## ettA – energy-dependent translational throttle protein EttA, Vibrio parahaemolyticus [NZ_MQUE01000014.1_prot_WP_005460278.1_68]

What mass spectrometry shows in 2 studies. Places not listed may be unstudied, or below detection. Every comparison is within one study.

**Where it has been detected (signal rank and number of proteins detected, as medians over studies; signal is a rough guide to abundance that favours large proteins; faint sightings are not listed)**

- biofilm	#99 of 1600 (1 study)
- cultured cells	#120 of 2200 (1 study)

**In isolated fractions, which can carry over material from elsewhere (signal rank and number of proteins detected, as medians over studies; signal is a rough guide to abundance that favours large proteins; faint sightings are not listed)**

- cultured cells, culture medium	#280 of 1200 (1 study)